**med21 (MGC82859 protein) in Xenopus laevis**

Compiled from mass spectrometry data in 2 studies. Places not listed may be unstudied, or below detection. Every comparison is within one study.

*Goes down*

* Polk depletion vs mock depletion, on UV-C treated sperm chromatin [chromatin-bound proteins from sperm chromatin incubated in Xenopus laevis egg extract]: 2.8x (n=4)

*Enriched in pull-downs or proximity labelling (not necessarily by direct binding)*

* SCAI-N antibody pull-down vs control IgG [antibody pull-downs from Xenopus laevis egg extract]: quantified only in SCAI-N (n=4)
* SCAI-C antibody pull-down vs control IgG [antibody pull-downs from Xenopus laevis egg extract]: quantified only in SCAI-C (n=4)